## Bacillus subtilis yukC ESX secretion system protein YukC [P71070]

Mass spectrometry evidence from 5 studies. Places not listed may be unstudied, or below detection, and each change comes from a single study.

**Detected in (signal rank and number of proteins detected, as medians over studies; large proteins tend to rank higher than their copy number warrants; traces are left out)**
- spores | no. 490 of 1300 (1 study)
- pellicle biofilm | no. 670 of 2500 (1 study)
- cultured cells | no. 1100 of 1700 (3 studies, 930 to 1100)

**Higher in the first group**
- 60 min at 54 °C vs before heat shock, wild type [Bacillus subtilis cultures grown in LB medium at 37 °C]: 2.8x (n=3)
- 60 min at 54 °C vs before heat shock, ymcA deletion [Bacillus subtilis cultures grown in LB medium at 37 °C]: 2.8x (n=3)

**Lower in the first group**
- 3% ethanol (60 min) vs untreated [Bacillus subtilis PY79 wild-type cells]: 1.6x (n=3)
- 3% ethanol (60 min) vs untreated, in stressosome deletion strain [Bacillus subtilis PY79 cells with clean deletion of rsbRA-rsbS and all other stressosome components]: 1.6x (n=3)
- 3% ethanol (60 min) vs untreated, in rsbRA/rsbS stop-codon strain [Bacillus subtilis PY79 cells with stop codons in rsbRA and rsbS and deletion of other stressosome components]: 1.8x (n=3)
- 20 h vs 8 h of biofilm growth [pellicle biofilm of Bacillus subtilis NCIB 3610]: 1.5x (n=3)